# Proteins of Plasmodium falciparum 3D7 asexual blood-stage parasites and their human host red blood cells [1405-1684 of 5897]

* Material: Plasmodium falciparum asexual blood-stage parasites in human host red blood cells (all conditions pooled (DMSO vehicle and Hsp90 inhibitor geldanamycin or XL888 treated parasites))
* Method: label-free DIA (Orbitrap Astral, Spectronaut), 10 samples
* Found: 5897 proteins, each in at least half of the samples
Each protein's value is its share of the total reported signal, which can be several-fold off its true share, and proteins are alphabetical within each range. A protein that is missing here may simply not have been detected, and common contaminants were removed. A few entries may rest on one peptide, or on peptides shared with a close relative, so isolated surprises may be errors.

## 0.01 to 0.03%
Fatty acid CoA ligase Acsl3 (ACSL3) from Homo sapiens; Activating molecule in BECN1-regulated autophagy protein 1 (AMBRA1) from Homo sapiens; Apurinic-apyrimidinic endonuclease 1 (APN1) from Plasmodium falciparum; Atlastin-3 (ATL3) from Homo sapiens; ATP synthase F(1) complex subunit alpha, mitochondrial (ATP5F1A) from Homo sapiens; Calcium-binding protein 39 (CAB39) from Homo sapiens; Calmodulin-1 (CALM1/CALM2/CALM3) from Homo sapiens; Calreticulin (CALR) from Homo sapiens; Cathelicidin antimicrobial peptide (CAMP) from Homo sapiens; F-actin-capping protein subunit alpha-2 (CAPZA2) from Homo sapiens; Carbonyl reductase [NADPH] 1 (CBR1) from Homo sapiens; T-complex protein 1 subunit zeta-2 (CCT6B) from Homo sapiens; T-complex protein 1 subunit eta (CCT7) from Homo sapiens; Calcium-dependent protein kinase 4 (CDPK4) from Plasmodium falciparum; Calcium and integrin-binding protein 1 (CIB1) from Homo sapiens; Copine-1 (CPNE1) from Homo sapiens; L-xylulose reductase (DCXR) from Homo sapiens; DnaJ homolog subfamily B member 2 (DNAJB2) from Homo sapiens; Translation initiation factor eIF2B subunit delta (EIF2B4) from Homo sapiens; S-formylglutathione hydrolase (ESD) from Homo sapiens; Fermitin family homolog 3 (FERMT3) from Homo sapiens; Fascin (FSCN1) from Homo sapiens; Glucose-6-phosphate 1-dehydrogenase (G6PD) from Homo sapiens; Glutaredoxin-3 (GLRX3) from Homo sapiens; Mannose-1-phosphate guanylyltransferase regulatory subunit alpha (GMPPA) from Homo sapiens; Guanine nucleotide-binding protein G(q) subunit alpha (GNAQ) from Homo sapiens; Guanine nucleotide-binding protein G(I)/G(S)/G(T) subunit beta-1 (GNB1) from Homo sapiens; Gelsolin (GSN) from Homo sapiens; Histone H3-7 (H3-7) from Homo sapiens; Heme-binding protein 1 (HEBP1) from Homo sapiens.
Inositol monophosphatase 1 (IMPA1) from Homo sapiens; Importin-5 (IPO5) from Homo sapiens; Cysteine desulfurase IscS (IscS) from Plasmodium falciparum; IST1 homolog (IST1) from Homo sapiens; Integrin alpha-M (ITGAM) from Homo sapiens; Glutathione S-transferase LANCL1 (LANCL1) from Homo sapiens; Plastin-2 (LCP1) from Homo sapiens; Lipoate--protein ligase 1 (LipL1) from Plasmodium falciparum; Vesicular integral-membrane protein VIP36 (LMAN2) from Homo sapiens; U6 snRNA-associated Sm-like protein LSm8 (LSM8) from Plasmodium falciparum; Lysozyme C (LYZ) from Homo sapiens; Inosine triphosphate pyrophosphatase (MAL7P1.110) from Plasmodium falciparum; Malignant T-cell-amplified sequence 1 (MCTS1) from Homo sapiens; [F-actin]-monooxygenase MICAL1 (MICAL1) from Homo sapiens; Matrix metalloproteinase-9 (MMP9) from Homo sapiens; Myosin-10 (MYH10) from Homo sapiens; Myosin light polypeptide 6 (MYL6) from Homo sapiens; Nectin-1 (NECTIN1) from Homo sapiens; Puromycin-sensitive aminopeptidase (NPEPPS) from Homo sapiens; Queuine tRNA-ribosyltransferase-like protein (PF14_0322) from Plasmodium falciparum; Novel putative transporter 1, putative (PF3D7_0104800) from Plasmodium falciparum; Centrin-1 (PF3D7_0107000.1) from Plasmodium falciparum; N-acetyltransferase, GNAT family, putative (PF3D7_0109500) from Plasmodium falciparum; DNA-directed RNA polymerase II subunit RPB9, putative (PF3D7_0110400) from Plasmodium falciparum; Glutamic acid-rich protein GARP (PF3D7_0113000) from Plasmodium falciparum; EMP1-trafficking protein (PF3D7_0202200) from Plasmodium falciparum; Serine repeat antigen 4 (PF3D7_0207700) from Plasmodium falciparum; ER membrane protein complex subunit 10 (PF3D7_0208800) from Plasmodium falciparum; Acyl-CoA synthetase (PF3D7_0215000) from Plasmodium falciparum; Acyl-CoA synthetase (PF3D7_0215300) from Plasmodium falciparum.
RNA-binding protein, putative (PF3D7_0302800) from Plasmodium falciparum; phosphatidate phosphatase (PF3D7_0303200) from Plasmodium falciparum; Transporter, putative (PF3D7_0305300) from Plasmodium falciparum; Uncharacterized protein (PF3D7_0310900) from Plasmodium falciparum; Transmembrane protein (PF3D7_0311500) from Plasmodium falciparum; Kinetochore protein NUF2, putative (PF3D7_0316500) from Plasmodium falciparum; DUF1682 domain-containing protein (PF3D7_0318900) from Plasmodium falciparum; E3 ubiquitin-protein ligase RBX1, putative (PF3D7_0319100) from Plasmodium falciparum; Survival motor neuron-like protein (PF3D7_0323500) from Plasmodium falciparum; Pre-mRNA splicing factor, putative (PF3D7_0403200) from Plasmodium falciparum; Replication protein A1, large subunit (PF3D7_0409600) from Plasmodium falciparum; Cdc2-related protein kinase 3 (PF3D7_0415300) from Plasmodium falciparum; Uncharacterized protein (PF3D7_0420600) from Plasmodium falciparum; Transmembrane emp24 domain-containing protein, putative (PF3D7_0422100) from Plasmodium falciparum; Pre-mRNA-splicing helicase BRR2, putative (PF3D7_0422500) from Plasmodium falciparum; Mediator of RNA polymerase II transcription subunit 11, putative (PF3D7_0505900) from Plasmodium falciparum; Nuclear protein localization protein 4, putative (PF3D7_0507700) from Plasmodium falciparum; Uncharacterized protein (PF3D7_0507800) from Plasmodium falciparum; Alpha-soluble NSF attachment protein, putative (PF3D7_0509000) from Plasmodium falciparum; SUN domain-containing protein (PF3D7_0521400) from Plasmodium falciparum; Uncharacterized protein (PF3D7_0524300) from Plasmodium falciparum; Uncharacterized protein (PF3D7_0526700) from Plasmodium falciparum; Cell cycle regulator protein, putative (PF3D7_0529500) from Plasmodium falciparum; ATP-dependent RNA helicase, putative (PF3D7_0602100) from Plasmodium falciparum; Transcription factor Pcc1 (PF3D7_0610700) from Plasmodium falciparum; Syntaxin-binding protein, putative (PF3D7_0613700) from Plasmodium falciparum; Uncharacterized protein (PF3D7_0616300) from Plasmodium falciparum; AP-2 complex subunit alpha, putative (PF3D7_0617100) from Plasmodium falciparum; Superoxide dismutase (PF3D7_0623500) from Plasmodium falciparum; Uncharacterized protein (PF3D7_0625400) from Plasmodium falciparum.
Oxidoreductase, short-chain dehydrogenase family, putative (PF3D7_0626100) from Plasmodium falciparum; acetate--CoA ligase (PF3D7_0627800) from Plasmodium falciparum; Ribosome biogenesis protein NSA2 homolog (PF3D7_0707900) from Plasmodium falciparum; Phosphatidate cytidylyltransferase (PF3D7_0710300) from Plasmodium falciparum; Uncharacterized protein (PF3D7_0719000) from Plasmodium falciparum; Mago nashi protein homologue, putative (PF3D7_0725200) from Plasmodium falciparum; Cation transporting ATPase, putative (PF3D7_0727800) from Plasmodium falciparum; 3'-5' exonuclease domain-containing protein (PF3D7_0727900) from Plasmodium falciparum; Signal recognition particle subunit SRP9 (PF3D7_0729000) from Plasmodium falciparum; Uncharacterized protein (PF3D7_0730800.1) from Plasmodium falciparum; Periodic tryptophan protein 2, putative (PF3D7_0802300) from Plasmodium falciparum; Protein phosphatase PPM5, putative (PF3D7_0810300) from Plasmodium falciparum; Proteasome activator complex subunit 4, putative (PF3D7_0812100) from Plasmodium falciparum; PUB domain-containing protein, putative (PF3D7_0813500) from Plasmodium falciparum; Asparagine-rich antigen (PF3D7_0817300) from Plasmodium falciparum; Rhoptry neck protein 5 (PF3D7_0817700) from Plasmodium falciparum; U3 small nucleolar ribonucleoprotein protein IMP4, putative (PF3D7_0818800) from Plasmodium falciparum; Protein KRI1, putative (PF3D7_0825500) from Plasmodium falciparum; CRA domain-containing protein, putative (PF3D7_0830400) from Plasmodium falciparum; Protein RER1 (PF3D7_0903100) from Plasmodium falciparum; AP-4 complex subunit epsilon, putative (PF3D7_0904100) from Plasmodium falciparum; Putative mitoferrin (PF3D7_0905200) from Plasmodium falciparum; TFIIS N-terminal domain-containing protein (PF3D7_0905800) from Plasmodium falciparum; Prefoldin-like protein, putative (PF3D7_0907300) from Plasmodium falciparum; DUF2423 domain-containing protein (PF3D7_0913000) from Plasmodium falciparum; RNA helicase (PF3D7_0917600) from Plasmodium falciparum; Chaperone, putative (PF3D7_0920100) from Plasmodium falciparum; Thioredoxin-like protein 2 (PF3D7_0925500) from Plasmodium falciparum; Monocarboxylate transporter, putative (PF3D7_0926400) from Plasmodium falciparum; Phosphatidylserine decarboxylase proenzyme (PF3D7_0927900) from Plasmodium falciparum.
Elongation factor Tu, putative (PF3D7_0931000) from Plasmodium falciparum; PUB domain-containing protein, putative (PF3D7_0931400) from Plasmodium falciparum; cAMP-dependent protein kinase catalytic subunit (PF3D7_0934800) from Plasmodium falciparum; U2 small nuclear ribonucleoprotein B'', putative (PF3D7_0935000) from Plasmodium falciparum; Uncharacterized protein (PF3D7_1002700) from Plasmodium falciparum; Phosducin-like protein 3, putative (PF3D7_1006600) from Plasmodium falciparum; U3 small nucleolar RNA-associated protein 13, putative (PF3D7_1013100) from Plasmodium falciparum; MO15-related protein kinase (PF3D7_1014400) from Plasmodium falciparum; Citrate synthase (PF3D7_1022500) from Plasmodium falciparum; orotidine-5'-phosphate decarboxylase (PF3D7_1023200) from Plasmodium falciparum; Cytochrome c oxidase copper chaperone, putative (PF3D7_1025600) from Plasmodium falciparum; Centrin-3 (PF3D7_1027700.2) from Plasmodium falciparum; CCR4-NOT transcription complex subunit 1, putative (PF3D7_1103800) from Plasmodium falciparum; Syntaxin, Qa-SNARE family (PF3D7_1104100) from Plasmodium falciparum; DNA repair protein RAD51 homolog (PF3D7_1107400) from Plasmodium falciparum; Vacuolar protein sorting-associated protein 35 (PF3D7_1110500) from Plasmodium falciparum; Rhomboid-like protease (PF3D7_1114100.2) from Plasmodium falciparum; rRNA (Cytosine-C(5))-methyltransferase, putative (PF3D7_1129400) from Plasmodium falciparum; Glycine cleavage system H protein (PF3D7_1132900) from Plasmodium falciparum; ER membrane protein complex subunit 8, putative (PF3D7_1139900) from Plasmodium falciparum; Chromo domain-containing protein (PF3D7_1140700) from Plasmodium falciparum; Coatomer subunit gamma (PF3D7_1145100) from Plasmodium falciparum; Ribosome assembly protein 4, putative (PF3D7_1146000) from Plasmodium falciparum; Erythrocyte membrane protein 1, PfEMP1 (PF3D7_1150400) from Plasmodium falciparum; GPN-loop GTPase, putative (PF3D7_1201500) from Plasmodium falciparum; SRAP domain-containing protein, putative (PF3D7_1202100.1) from Plasmodium falciparum; Eukaryotic translation initiation factor 5, putative (PF3D7_1206700) from Plasmodium falciparum; Mediator of RNA polymerase II transcription subunit 18, putative (PF3D7_1213200) from Plasmodium falciparum; Symplekin C-terminal domain-containing protein (PF3D7_1218200) from Plasmodium falciparum; Ribulose-phosphate 3-epimerase (PF3D7_1219900) from Plasmodium falciparum.
Protein transport protein SEC13 (PF3D7_1230700) from Plasmodium falciparum; Uncharacterized protein (PF3D7_1234500) from Plasmodium falciparum; CCR4-NOT transcription complex subunit 4, putative (PF3D7_1235300) from Plasmodium falciparum; Transcription initiation factor IIA subunit 2, putative (PF3D7_1250700) from Plasmodium falciparum; Acyl-CoA synthetase (PF3D7_1253400) from Plasmodium falciparum; PUB domain-containing protein, putative (PF3D7_1304400) from Plasmodium falciparum; AP-1 complex subunit mu-1 (PF3D7_1311400) from Plasmodium falciparum; Cytochrome c, putative (PF3D7_1311700) from Plasmodium falciparum; Zinc finger (CCCH type) protein, putative (PF3D7_1315400) from Plasmodium falciparum; Alpha/beta-hydrolase, putative (PF3D7_1328500) from Plasmodium falciparum; PUB domain-containing protein, putative (PF3D7_1328900) from Plasmodium falciparum; DNA-directed RNA polymerase subunit (PF3D7_1329000) from Plasmodium falciparum; Uncharacterized protein (PF3D7_1329500) from Plasmodium falciparum; very-long-chain (3R)-3-hydroxyacyl-CoA dehydratase (PF3D7_1331600) from Plasmodium falciparum; MSP7-like protein (PF3D7_1334800) from Plasmodium falciparum; CDT1-like protein, putative (PF3D7_1343300) from Plasmodium falciparum; OTU domain-containing protein (PF3D7_1350500) from Plasmodium falciparum; Glutaredoxin domain-containing protein (PF3D7_1351800.2) from Plasmodium falciparum; Reactive oxygen species modulator 1, putative (PF3D7_1353700) from Plasmodium falciparum; Putative rRNA methyltransferase (PF3D7_1354300) from Plasmodium falciparum; 60S ribosomal protein L7-2, putative (PF3D7_1354600) from Plasmodium falciparum; Splicing factor subunit (PF3D7_1355800) from Plasmodium falciparum; E2 ubiquitin-conjugating enzyme (PF3D7_1356300) from Plasmodium falciparum; Polyubiquitin binding protein, putative (PF3D7_1363400) from Plasmodium falciparum; Uncharacterized protein (PF3D7_1365200) from Plasmodium falciparum; Signal recognition particle receptor subunit alpha, putative (PF3D7_1366600) from Plasmodium falciparum; U1 small nuclear ribonucleoprotein 70 kDa homolog, putative (PF3D7_1367100) from Plasmodium falciparum; Uncharacterized protein (PF3D7_1371800) from Plasmodium falciparum; AAA family ATPase, putative (PF3D7_1412700) from Plasmodium falciparum; Mitochondrial import inner membrane translocase subunit (PF3D7_1421500) from Plasmodium falciparum.
Nucleolar GTP-binding protein 2 (PF3D7_1423000) from Plasmodium falciparum; Transcription initiation TFIID-like, putative (PF3D7_1428800.2) from Plasmodium falciparum; Serine/threonine-protein phosphatase 2A activator (PF3D7_1430100) from Plasmodium falciparum; Glutamate dehydrogenase (PF3D7_1430700) from Plasmodium falciparum; Clathrin light chain (PF3D7_1435500) from Plasmodium falciparum; Copper transport protein (PF3D7_1439000) from Plasmodium falciparum; Uncharacterized protein (PF3D7_1451200) from Plasmodium falciparum; Pre-mRNA-splicing factor CWF18, putative (PF3D7_1451500) from Plasmodium falciparum; Ribosome biogenesis protein TSR1, putative (PF3D7_1451900) from Plasmodium falciparum; Rhoptry neck protein 2 (PF3D7_1452000) from Plasmodium falciparum; Hemolysin III (PF3D7_1455400) from Plasmodium falciparum; Replication factor C subunit 3, putative (PF3D7_1463200) from Plasmodium falciparum; AP2 domain transcription factor AP2-EXP (PF3D7_1466400) from Plasmodium falciparum; Uncharacterized protein (PF3D7_1470200) from Plasmodium falciparum; Diacylglycerol kinase (PF3D7_1471400) from Plasmodium falciparum; Dihydroorotase, putative (PF3D7_1472900) from Plasmodium falciparum; Vacuole membrane protein 1, putative (PF3D7_1474600) from Plasmodium falciparum; Phosphoglycerate kinase 1 (PGK1) from Homo sapiens; E3 SUMO-protein ligase PIAS4 (PIAS4) from Homo sapiens; Purine nucleoside phosphorylase (PNP) from Homo sapiens; Patatin-like phospholipase domain-containing protein 6 (PNPLA6) from Homo sapiens; Inorganic pyrophosphatase (PPA1) from Homo sapiens; Prominin-2 (PROM2) from Homo sapiens; Myeloblastin (PRTN3) from Homo sapiens; Proteasome subunit alpha type-3 (PSMA3) from Homo sapiens; Proteasome subunit beta type-1 (PSMB1) from Homo sapiens; Proteasome subunit beta type-5 (PSMB5) from Homo sapiens; 26S proteasome regulatory subunit 7 (PSMC2) from Homo sapiens; 26S proteasome regulatory subunit 6B (PSMC4) from Homo sapiens; 26S proteasome non-ATPase regulatory subunit 11 (PSMD11) from Homo sapiens.
26S proteasome non-ATPase regulatory subunit 13 (PSMD13) from Homo sapiens; 26S proteasome non-ATPase regulatory subunit 4 (PSMD4) from Homo sapiens; Pyrroline-5-carboxylate reductase 3 (PYCR3) from Homo sapiens; Ras-related protein Rab-18 (RAB18) from Homo sapiens; Ras-related protein Rab-8A (RAB8A) from Homo sapiens; Chaperone Ric-8A (RIC8A) from Homo sapiens; Eosinophil cationic protein (RNASE3) from Homo sapiens; Ribose-5-phosphate isomerase (RPIA) from Homo sapiens; Small COPII coat GTPase SAR1B (SAR1B) from Homo sapiens; Small glutamine-rich tetratricopeptide repeat-containing protein alpha (SGTA) from Homo sapiens; Ferroportin (SLC40A1) from Homo sapiens; Spectrin alpha chain, non-erythrocytic 1 (SPTAN1) from Homo sapiens; Sorcin (SRI) from Homo sapiens; Syntaxin-binding protein 2 (STXBP2) from Homo sapiens; Tubulin-specific chaperone cofactor E-like protein (TBCEL) from Homo sapiens; Triokinase/FMN cyclase (TKFC) from Homo sapiens; Talin-1 (TLN1) from Homo sapiens; Cell cycle control protein 50A (TMEM30A) from Homo sapiens; Transmembrane protein 50A (TMEM50A) from Homo sapiens; Mechanosensitive cation channel TMEM63B (TMEM63B) from Homo sapiens; E3 ubiquitin-protein ligase TRIM58 (TRIM58) from Homo sapiens; Ubinuclein-1 (UBN1) from Homo sapiens; Serine/threonine-protein kinase WNK2 (WNK2) from Homo sapiens; Exportin-1 (XPO1) from Homo sapiens; Exportin-7 (XPO7) from Homo sapiens; Tyrosine--tRNA ligase, cytoplasmic (YARS1) from Homo sapiens; Tyrosine-protein kinase Yes (YES1) from Homo sapiens; 14-3-3 protein eta (YWHAH) from Homo sapiens.

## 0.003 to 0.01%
Long-chain-fatty-acid--CoA ligase 6 (ACSL6) from Homo sapiens; Rabankyrin-5 (ANKFY1) from Homo sapiens; Barrier-to-autointegration factor (BANF1) from Homo sapiens; Phospholipid transfer protein C2CD2L (C2CD2L) from Homo sapiens; Golgi membrane protein 1 (GOLM1) from Homo sapiens; Probable E3 ubiquitin-protein ligase HERC1 (HERC1) from Homo sapiens; GTPase HRas (HRAS) from Homo sapiens; Integrin beta-2 (ITGB2) from Homo sapiens; Intermediate conductance calcium-activated potassium channel protein 4 (KCNN4) from Homo sapiens; Protein PALS2 (PALS2) from Homo sapiens; Protein disulfide-isomerase A3 (PDIA3) from Homo sapiens; Probable ATP-dependent helicase PF08_0048 (PF08_0048) from Plasmodium falciparum; PCI domain-containing protein, putative (PF3D7_0205400) from Plasmodium falciparum; Glycogen synthase kinase 3 (PF3D7_0312400) from Plasmodium falciparum; Translation machinery-associated protein 7, putative (PF3D7_0323000) from Plasmodium falciparum; MMS19-like protein, putative (PF3D7_0505000) from Plasmodium falciparum; Histone H2A (PF3D7_0617800) from Plasmodium falciparum; AAA family ATPase, putative (PF3D7_0707400) from Plasmodium falciparum; Phosphoinositide-binding protein, putative (PF3D7_0720700) from Plasmodium falciparum.
Uncharacterized protein (PF3D7_0807200) from Plasmodium falciparum; CS domain protein, putative (PF3D7_0813200) from Plasmodium falciparum; Copper-transporting ATPase (PF3D7_0904900) from Plasmodium falciparum; tRNA (adenine(58)-N(1))-methyltransferase non-catalytic subunit TRM6 (PF3D7_0912800) from Plasmodium falciparum; Eukaryotic translation initiation factor subunit eIF2A, putative (PF3D7_1019000) from Plasmodium falciparum; CCZ1/INTU/HSP4 first Longin domain-containing protein (PF3D7_1107200) from Plasmodium falciparum; Ubiquitin-related modifier 1 homolog (PF3D7_1138100) from Plasmodium falciparum; Plasmodium RESA N-terminal domain-containing protein (PF3D7_1148700) from Plasmodium falciparum; Threonylcarbamoyl-AMP synthase (PF3D7_1203500) from Plasmodium falciparum; Glycerol-3-phosphate 1-O-acyltransferase (PF3D7_1212500) from Plasmodium falciparum; PPPDE peptidase domain-containing protein, putative (PF3D7_1217900) from Plasmodium falciparum; Clathrin adaptor domain-containing protein, putative (PF3D7_1246300) from Plasmodium falciparum; Tetratricopeptide repeat protein, putative (PF3D7_1310800) from Plasmodium falciparum; HECT domain-containing protein (PF3D7_1366300) from Plasmodium falciparum; rRNA adenine N(6)-methyltransferase (PF3D7_1415800) from Plasmodium falciparum; Glutamic acid-rich protein (PF3D7_1422700) from Plasmodium falciparum; Transcription factor with AP2 domain(S) (PF3D7_1460500) from Plasmodium falciparum; 26S proteasome non-ATPase regulatory subunit 3 (PSMD3) from Homo sapiens; Putative TBC1 domain family member 29 (TBC1D29P) from Homo sapiens.
Transketolase (TKT) from Homo sapiens; Transmembrane protein 222 (TMEM222) from Homo sapiens; Tubulin--tyrosine ligase-like protein 12 (TTLL12) from Homo sapiens; E3 ubiquitin-protein ligase UBR4 (UBR4) from Homo sapiens.